Pre-mRNA-splicing factor cwf15 (cwf15), Schizosaccharomyces pombe [P78794]

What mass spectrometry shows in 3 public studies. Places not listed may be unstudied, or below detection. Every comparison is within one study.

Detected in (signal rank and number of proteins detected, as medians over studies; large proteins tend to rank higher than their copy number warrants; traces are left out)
- cultured cells: #2500 of 3600 (1 study)

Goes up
- thiamine (5 h, slp1 repression) vs 0 h [fission yeast p41-nmt1:slp1 cells grown in EMM]: quantified only in 5 h thiamine (n=4)

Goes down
- phosphate-free medium for 12 h vs before starvation [Schizosaccharomyces pombe whole-cell lysates]: 1.3-fold
- phosphate-free medium for 24 h vs before starvation [Schizosaccharomyces pombe whole-cell lysates]: 1.3-fold